At2g43770, At2g43770, Arabidopsis thaliana

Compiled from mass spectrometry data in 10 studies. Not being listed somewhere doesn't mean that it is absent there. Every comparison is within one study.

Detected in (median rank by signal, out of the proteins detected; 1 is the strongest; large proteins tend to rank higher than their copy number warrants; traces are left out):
- mature pollen; rank 870 of 3700 (1 study)
- seed; rank 1800 of 4600 (2 studies, 990 to 2700)
- whole plant; rank 6100 of 10000 (1 study)

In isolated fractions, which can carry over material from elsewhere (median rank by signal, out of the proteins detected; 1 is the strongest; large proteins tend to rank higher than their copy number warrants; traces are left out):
- leaf nuclei, nuclear extract; rank 110 of 1600 (1 study)
- inflorescence, nuclei-enriched extract; rank 570 of 3200 (1 study)
- cell suspension culture, soluble fraction; rank 860 of 6000 (1 study)

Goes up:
- 48 h vs 26 h after imbibition — seeds of Arabidopsis thaliana Col-0 — 3-fold (n=3)
- imbibed (48 h) vs freshly harvested seeds, polysomal fraction — seeds of Arabidopsis thaliana accession Col-0 — 3.3-fold (n=3)

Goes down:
- Cvi-0 vs Col-0, imbibed seeds, monosomal fraction — seeds of Arabidopsis thaliana accession Cvi-0 vs seeds of Arabidopsis thaliana accession Col-0 — 1.9-fold (n=3)

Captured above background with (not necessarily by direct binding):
- SPL-GFP anti-GFP pull-down vs input — anti-GFP pull-downs from nuclear extracts of induced inflorescences of Arabidopsis thaliana pSPL:SPL-GFP pAP1:AP1-GR ap1 cal plants at 9 days after induction vs nuclear extracts of induced inflorescences of Arabidopsis thaliana pSPL:SPL-GFP pAP1:AP1-GR ap1 cal plants at 9 days after induction — 4.2-fold (n=4)
- U1 snRNA pull-down vs lacZ control oligonucleotide — formaldehyde-crosslinked seedlings of Arabidopsis thaliana, snRNA pull-downs with biotinylated antisense oligonucleotides — quantified only in U1 snRNA (n=3)